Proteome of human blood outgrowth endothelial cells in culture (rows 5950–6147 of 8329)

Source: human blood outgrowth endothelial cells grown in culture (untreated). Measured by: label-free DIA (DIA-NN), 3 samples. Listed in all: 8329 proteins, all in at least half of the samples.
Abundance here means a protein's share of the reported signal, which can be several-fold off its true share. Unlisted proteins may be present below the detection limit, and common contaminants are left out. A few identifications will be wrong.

| Rank | Gene | Name | Amount (ppm) | Detected in |
| --- | --- | --- | --- | --- |
| 5950 | TPBG | Trophoblast glycoprotein | 6.2 | 3/3 |
| 5951 | NDUFV3 | NADH dehydrogenase [ubiquinone] flavoprotein 3, mitochondrial | 6.2 | 3/3 |
| 5952 | ABCB10 | ATP-binding cassette sub-family B member 10, mitochondrial | 6.2 | 3/3 |
| 5953 | CDC42EP4 | Cdc42 effector protein 4 | 6.2 | 3/3 |
| 5954 | ASDURF | ASNSD1 upstream open reading frame protein | 6.2 | 3/3 |
| 5955 | GAS2L1 | GAS2-like protein 1 | 6.2 | 3/3 |
| 5956 | TAF9/TAF9B | Transcription initiation factor TFIID subunit 9 | 6.2 | 3/3 |
| 5957 | MED12 | Mediator of RNA polymerase II transcription subunit 12 | 6.2 | 3/3 |
| 5958 | TAF10 | Transcription initiation factor TFIID subunit 10 | 6.2 | 3/3 |
| 5959 | PROSER2 | Proline and serine-rich protein 2 | 6.2 | 3/3 |
| 5960 | DOK1 | Docking protein 1 | 6.2 | 3/3 |
| 5961 | MNAT1 | CDK-activating kinase assembly factor MAT1 | 6.2 | 3/3 |
| 5962 | NME4 | Nucleoside diphosphate kinase, mitochondrial | 6.2 | 3/3 |
| 5963 | FBXO21 | F-box only protein 21 | 6.2 | 3/3 |
| 5964 | CUL7 | Cullin-7 | 6.2 | 3/3 |
| 5965 | KRTDAP | Keratinocyte differentiation-associated protein | 6.2 | 3/3 |
| 5966 | KIF3C/KIF3B | Kinesin-like protein KIF3C | 6.2 | 3/3 |
| 5967 | MMADHC | Cobalamin trafficking protein CblD | 6.2 | 3/3 |
| 5968 | ELP4 | Elongator complex protein 4 | 6.2 | 3/3 |
| 5969 | FBH1 | F-box DNA helicase 1 | 6.1 | 3/3 |
| 5970 | TDRD3 | Tudor domain-containing protein 3 | 6.1 | 3/3 |
| 5971 | ATG2B | Autophagy-related protein 2 homolog B | 6.1 | 3/3 |
| 5972 | CAAP1 | Caspase activity and apoptosis inhibitor 1 | 6.1 | 3/3 |
| 5973 | TDRKH | Tudor and KH domain-containing protein | 6.1 | 3/3 |
| 5974 | ANAPC16 | Anaphase-promoting complex subunit 16 | 6.1 | 3/3 |
| 5975 | OGFRL1 | Opioid growth factor receptor-like protein 1 | 6.1 | 3/3 |
| 5976 | DRAM2 | DNA damage-regulated autophagy modulator protein 2 | 6.1 | 3/3 |
| 5977 | CENPT | Centromere protein T | 6.1 | 3/3 |
| 5978 | BLOC1S5 | Biogenesis of lysosome-related organelles complex 1 subunit 5 | 6.1 | 3/3 |
| 5979 | CEP97 | Centrosomal protein of 97 kDa | 6.1 | 3/3 |
| 5980 | SELENOW | Selenoprotein W | 6.1 | 3/3 |
| 5981 | CMIP | C-Maf-inducing protein | 6.1 | 3/3 |
| 5982 | RFC1 | Replication factor C subunit 1 | 6.1 | 3/3 |
| 5983 | ST3GAL6 | Type 2 lactosamine alpha-2,3-sialyltransferase | 6.1 | 3/3 |
| 5984 | MRPS14 | Small ribosomal subunit protein uS14m | 6.1 | 3/3 |
| 5985 | ECSIT | Evolutionarily conserved signaling intermediate in Toll pathway, mitochondrial | 6.1 | 3/3 |
| 5986 | RBM41 | RNA-binding protein 41 | 6.1 | 3/3 |
| 5987 | ISCA2 | Iron-sulfur cluster assembly 2 homolog, mitochondrial | 6.1 | 3/3 |
| 5988 | UQCC4 | Ubiquinol-cytochrome c reductase complex assembly factor 4 | 6.1 | 3/3 |
| 5989 | WRAP53 | Telomerase Cajal body protein 1 | 6.1 | 3/3 |
| 5990 | GPR180 | Integral membrane protein GPR180 | 6.1 | 3/3 |
| 5991 | PIGU | GPI-anchor transamidase component PIGU | 6.1 | 3/3 |
| 5992 | PRMT9 | Protein arginine N-methyltransferase 9 | 6 | 3/3 |
| 5993 | WDR59 | GATOR2 complex protein WDR59 | 6 | 3/3 |
| 5994 | CNOT6 | CCR4-NOT transcription complex subunit 6 | 6 | 3/3 |
| 5995 | RNASEH2A | Ribonuclease H2 subunit A | 6 | 3/3 |
| 5996 | SLFN11 | Schlafen family member 11 | 6 | 3/3 |
| 5997 | CYBC1 | Cytochrome b-245 chaperone 1 | 6 | 3/3 |
| 5998 | PDGFD | Platelet-derived growth factor D | 6 | 3/3 |
| 5999 | TMEM41A | Transmembrane protein 41A | 6 | 3/3 |
| 6000 | CCNT1 | Cyclin-T1 | 6 | 3/3 |
| 6001 | TMEM177 | Transmembrane protein 177 | 6 | 3/3 |
| 6002 | POMGNT2 | Protein O-linked-mannose beta-1,4-N-acetylglucosaminyltransferase 2 | 6 | 3/3 |
| 6003 | MAPK11 | Mitogen-activated protein kinase 11 | 6 | 3/3 |
| 6004 | SDE2 | Splicing regulator SDE2 | 6 | 3/3 |
| 6005 | HSP90AA5P | Putative heat shock protein HSP 90-alpha A5 | 6 | 3/3 |
| 6006 | TAF5 | Transcription initiation factor TFIID subunit 5 | 6 | 3/3 |
| 6007 | PARP9 | Protein mono-ADP-ribosyltransferase PARP9 | 6 | 3/3 |
| 6008 | OGFOD3 | 2-oxoglutarate and iron-dependent oxygenase domain-containing protein 3 | 6 | 3/3 |
| 6009 | HEMK2 | Methyltransferase HEMK2 | 6 | 3/3 |
| 6010 | FEZ2 | Fasciculation and elongation protein zeta-2 | 6 | 3/3 |
| 6011 | SLC7A11 | Cystine/glutamate transporter | 6 | 3/3 |
| 6012 | TMEM163 | Transmembrane protein 163 | 6 | 3/3 |
| 6013 | NCAPH | Condensin complex subunit 2 | 6 | 3/3 |
| 6014 | GABARAP/GABARAPL2/GABARAPL1 | Gamma-aminobutyric acid receptor-associated protein | 6 | 3/3 |
| 6015 | NUAK1 | NUAK family SNF1-like kinase 1 | 6 | 3/3 |
| 6016 | SLC37A4 | Glucose-6-phosphate exchanger SLC37A4 | 6 | 3/3 |
| 6017 | IRF2BP1 | Interferon regulatory factor 2-binding protein 1 | 6 | 3/3 |
| 6018 | CABLES1 | CDK5 and ABL1 enzyme substrate 1 | 6 | 3/3 |
| 6019 | GLIPR1 | Glioma pathogenesis-related protein 1 | 6 | 3/3 |
| 6020 | COX15 | Heme A synthase COX15 | 6 | 3/3 |
| 6021 | TRIM11 | E3 ubiquitin-protein ligase TRIM11 | 6 | 3/3 |
| 6022 | MARF1 | Meiosis regulator and mRNA stability factor 1 | 6 | 3/3 |
| 6023 | DVL3 | Segment polarity protein dishevelled homolog DVL-3 | 6 | 3/3 |
| 6024 | PLEKHG5 | Pleckstrin homology domain-containing family G member 5 | 6 | 3/3 |
| 6025 | DGKZ | Diacylglycerol kinase zeta | 6 | 3/3 |
| 6026 | NADK | NAD kinase | 6 | 3/3 |
| 6027 | FBXO42 | F-box only protein 42 | 6 | 3/3 |
| 6028 | PCF11 | Pre-mRNA cleavage complex 2 protein Pcf11 | 6 | 3/3 |
| 6029 | ARHGAP27 | Rho GTPase-activating protein 27 | 6 | 3/3 |
| 6030 | EXT1 | Exostosin-1 | 6 | 3/3 |
| 6031 | DHRS11 | Dehydrogenase/reductase SDR family member 11 | 6 | 3/3 |
| 6032 | GAS6 | Growth arrest-specific protein 6 | 6 | 3/3 |
| 6033 | PLCD1 | 1-phosphatidylinositol 4,5-bisphosphate phosphodiesterase delta-1 | 5.9 | 3/3 |
| 6034 | VANGL1 | Vang-like protein 1 | 5.9 | 3/3 |
| 6035 | CERS6 | Ceramide synthase 6 | 5.9 | 3/3 |
| 6036 | HGFAC | Hepatocyte growth factor activator serine protease | 5.9 | 3/3 |
| 6037 | RARS2 | Probable arginine--tRNA ligase, mitochondrial | 5.9 | 3/3 |
| 6038 | TBC1D8B | TBC1 domain family member 8B | 5.9 | 3/3 |
| 6039 | SYF2 | Pre-mRNA-splicing factor SYF2 | 5.9 | 3/3 |
| 6040 | YRDC | Threonylcarbamoyl-AMP synthase | 5.9 | 3/3 |
| 6041 | SPEN | Msx2-interacting protein | 5.9 | 3/3 |
| 6042 | C2CD5 | C2 domain-containing protein 5 | 5.9 | 3/3 |
| 6043 | ZNF609 | Zinc finger protein 609 | 5.9 | 3/3 |
| 6044 | LETMD1 | LETM1 domain-containing protein 1 | 5.9 | 3/3 |
| 6045 | PKD2 | Polycystin-2 | 5.9 | 3/3 |
| 6046 | RAB31 | Ras-related protein Rab-31 | 5.9 | 3/3 |
| 6047 | FBXW9 | F-box/WD repeat-containing protein 9 | 5.9 | 3/3 |
| 6048 | LRWD1 | Leucine-rich repeat and WD repeat-containing protein 1 | 5.9 | 3/3 |
| 6049 | KBTBD2 | Kelch repeat and BTB domain-containing protein 2 | 5.9 | 3/3 |
| 6050 | DNM1 | Dynamin-1 | 5.9 | 3/3 |
| 6051 | USP16 | Ubiquitin carboxyl-terminal hydrolase 16 | 5.9 | 3/3 |
| 6052 | RNF166 | E3 ubiquitin-protein ligase RNF166 | 5.9 | 3/3 |
| 6053 | FGD1 | FYVE, RhoGEF and PH domain-containing protein 1 | 5.9 | 3/3 |
| 6054 | WAC | WW domain-containing adapter protein with coiled-coil | 5.9 | 3/3 |
| 6055 | MED8 | Mediator of RNA polymerase II transcription subunit 8 | 5.9 | 3/3 |
| 6056 | SETD1A | Histone-lysine N-methyltransferase SETD1A | 5.9 | 3/3 |
| 6057 | SLC25A32 | Solute carrier family 25 member 32 | 5.9 | 3/3 |
| 6058 | NUP42 | Nucleoporin NUP42 | 5.9 | 3/3 |
| 6059 | POLB | DNA polymerase beta | 5.9 | 3/3 |
| 6060 | WDR47 | WD repeat-containing protein 47 | 5.9 | 3/3 |
| 6061 | TMEM175 | Endosomal/lysosomal proton channel TMEM175 | 5.9 | 3/3 |
| 6062 | MBD1 | Methyl-CpG-binding domain protein 1 | 5.9 | 3/3 |
| 6063 | MLXIP | MLX-interacting protein | 5.9 | 3/3 |
| 6064 | HEATR5A | HEAT repeat-containing protein 5A | 5.8 | 3/3 |
| 6065 | SNIP1 | Smad nuclear-interacting protein 1 | 5.8 | 3/3 |
| 6066 | COQ6 | Ubiquinone biosynthesis monooxygenase COQ6, mitochondrial | 5.8 | 3/3 |
| 6067 | AXL | Tyrosine-protein kinase receptor UFO | 5.8 | 3/3 |
| 6068 | PGF | Placenta growth factor | 5.8 | 3/3 |
| 6069 | NOA1 | Nitric oxide-associated protein 1 | 5.8 | 3/3 |
| 6070 | AKAP10 | A-kinase anchor protein 10, mitochondrial | 5.8 | 3/3 |
| 6071 | AHR | Aryl hydrocarbon receptor | 5.8 | 3/3 |
| 6072 | NFATC4 | Nuclear factor of activated T-cells, cytoplasmic 4 | 5.8 | 3/3 |
| 6073 | SLC23A2 | Solute carrier family 23 member 2 | 5.8 | 3/3 |
| 6074 | CCNH | Cyclin-H | 5.8 | 3/3 |
| 6075 | LRRC1 | Leucine-rich repeat-containing protein 1 | 5.8 | 3/3 |
| 6076 | ISG20 | Interferon-stimulated gene 20 kDa protein | 5.8 | 3/3 |
| 6077 | PRKAR1B | cAMP-dependent protein kinase type I-beta regulatory subunit | 5.8 | 3/3 |
| 6078 | LMO7 | LIM domain only protein 7 | 5.8 | 3/3 |
| 6079 | MAD2L1 | Mitotic spindle assembly checkpoint protein MAD2A | 5.8 | 3/3 |
| 6080 | RBPMS2/RBPMS | RNA-binding protein with multiple splicing 2 | 5.8 | 3/3 |
| 6081 | KATNA1 | Katanin p60 ATPase-containing subunit A1 | 5.8 | 3/3 |
| 6082 | CAPN5 | Calpain-5 | 5.8 | 3/3 |
| 6083 | CDKN2C | Cyclin-dependent kinase 4 inhibitor C | 5.8 | 2/3 |
| 6084 | OSBPL7 | Oxysterol-binding protein-related protein 7 | 5.8 | 3/3 |
| 6085 | AP5S1 | AP-5 complex subunit sigma-1 | 5.8 | 3/3 |
| 6086 | ENTPD5 | Nucleoside diphosphate phosphatase ENTPD5 | 5.7 | 3/3 |
| 6087 | IQCJ-SCHIP1/SCHIP1 | IQCJ-SCHIP1 readthrough transcript protein | 5.7 | 3/3 |
| 6088 | NEDD1 | Protein NEDD1 | 5.7 | 3/3 |
| 6089 | C5orf24 | UPF0461 protein C5orf24 | 5.7 | 3/3 |
| 6090 | GMEB2 | Glucocorticoid modulatory element-binding protein 2 | 5.7 | 3/3 |
| 6091 | HELZ2 | 3'-5' exoribonuclease HELZ2 | 5.7 | 3/3 |
| 6092 | STS | Steryl-sulfatase | 5.7 | 3/3 |
| 6093 | KLHL22 | Kelch-like protein 22 | 5.7 | 3/3 |
| 6094 | ANKMY2 | Ankyrin repeat and MYND domain-containing protein 2 | 5.7 | 3/3 |
| 6095 | ERCC6 | DNA excision repair protein ERCC-6 | 5.7 | 3/3 |
| 6096 | RCOR1 | REST corepressor 1 | 5.7 | 3/3 |
| 6097 | STOML1 | Stomatin-like protein 1 | 5.7 | 3/3 |
| 6098 | ALS2 | Alsin | 5.7 | 3/3 |
| 6099 | ABHD4 | (Lyso)-N-acylphosphatidylethanolamine lipase | 5.7 | 3/3 |
| 6100 | ARHGAP5 | Rho GTPase-activating protein 5 | 5.7 | 3/3 |
| 6101 | TRIM13 | E3 ubiquitin-protein ligase TRIM13 | 5.7 | 3/3 |
| 6102 | STX11 | Syntaxin-11 | 5.7 | 3/3 |
| 6103 | SEMA3G | Semaphorin-3G | 5.7 | 3/3 |
| 6104 | FAM174B | Membrane protein FAM174B | 5.7 | 3/3 |
| 6105 | FZD4 | Frizzled-4 | 5.7 | 3/3 |
| 6106 | TECPR2 | Tectonin beta-propeller repeat-containing protein 2 | 5.7 | 3/3 |
| 6107 | ELF2 | ETS-related transcription factor Elf-2 | 5.7 | 3/3 |
| 6108 | TMUB2 | Transmembrane and ubiquitin-like domain-containing protein 2 | 5.7 | 3/3 |
| 6109 | GCHFR | GTP cyclohydrolase 1 feedback regulatory protein | 5.7 | 2/3 |
| 6110 | ZDHHC24 | Probable palmitoyltransferase ZDHHC24 | 5.7 | 3/3 |
| 6111 | MAP3K4 | Mitogen-activated protein kinase kinase kinase 4 | 5.7 | 3/3 |
| 6112 | DYNLT3 | Dynein light chain Tctex-type 3 | 5.7 | 3/3 |
| 6113 | NAA38 | N-alpha-acetyltransferase 38, NatC auxiliary subunit | 5.6 | 3/3 |
| 6114 | CUEDC2 | CUE domain-containing protein 2 | 5.6 | 3/3 |
| 6115 | SIRT6 | NAD-dependent protein deacylase sirtuin-6 | 5.6 | 3/3 |
| 6116 | ESF1 | ESF1 homolog | 5.6 | 3/3 |
| 6117 | PDE5A | cGMP-specific 3',5'-cyclic phosphodiesterase | 5.6 | 2/3 |
| 6118 | POMK | Protein O-mannose kinase | 5.6 | 3/3 |
| 6119 | ACTR8 | Actin-related protein 8 | 5.6 | 3/3 |
| 6120 | NHEJ1 | Non-homologous end-joining factor 1 | 5.6 | 3/3 |
| 6121 | SMAD5 | Mothers against decapentaplegic homolog 5 | 5.6 | 3/3 |
| 6122 | MARS2 | Methionine--tRNA ligase, mitochondrial | 5.6 | 3/3 |
| 6123 | C18orf32 | UPF0729 protein C18orf32 | 5.6 | 3/3 |
| 6124 | BCL3 | B-cell lymphoma 3 protein | 5.6 | 3/3 |
| 6125 | POLRMT | DNA-directed RNA polymerase, mitochondrial | 5.6 | 3/3 |
| 6126 | PARG | Poly(ADP-ribose) glycohydrolase | 5.6 | 3/3 |
| 6127 | TMEM237 | Transmembrane protein 237 | 5.6 | 3/3 |
| 6128 | COL6A3 | Collagen alpha-3(VI) chain | 5.6 | 3/3 |
| 6129 | MAP1A | Microtubule-associated protein 1A | 5.6 | 3/3 |
| 6130 | SUMO3 | Small ubiquitin-related modifier 3 | 5.6 | 3/3 |
| 6131 | ADGRG6 | Adhesion G-protein coupled receptor G6 | 5.6 | 3/3 |
| 6132 | ABAT | 4-aminobutyrate aminotransferase, mitochondrial | 5.6 | 3/3 |
| 6133 | FASTKD2 | FAST kinase domain-containing protein 2, mitochondrial | 5.6 | 3/3 |
| 6134 | DHFR | Dihydrofolate reductase | 5.6 | 3/3 |
| 6135 | DHX33 | ATP-dependent RNA helicase DHX33 | 5.6 | 3/3 |
| 6136 | SLC6A6 | Sodium- and chloride-dependent taurine transporter | 5.6 | 3/3 |
| 6137 | RB1CC1 | RB1-inducible coiled-coil protein 1 | 5.6 | 3/3 |
| 6138 | RUFY3 | Protein RUFY3 | 5.5 | 3/3 |
| 6139 | IFT25 | Intraflagellar transport protein 25 homolog | 5.5 | 3/3 |
| 6140 | SLC2A8 | Solute carrier family 2, facilitated glucose transporter member 8 | 5.5 | 3/3 |
| 6141 | MGME1 | Mitochondrial genome maintenance exonuclease 1 | 5.5 | 3/3 |
| 6142 | WASHC2C | WASH complex subunit 2C | 5.5 | 3/3 |
| 6143 | PRDM2 | PR domain zinc finger protein 2 | 5.5 | 3/3 |
| 6144 | FAM120C | Constitutive coactivator of PPAR-gamma-like protein 2 | 5.5 | 3/3 |
| 6145 | ARMH3 | Armadillo-like helical domain-containing protein 3 | 5.5 | 3/3 |
| 6146 | NEPRO | Nucleolus and neural progenitor protein | 5.5 | 3/3 |
| 6147 | TDRP | Testis development-related protein | 5.5 | 3/3 |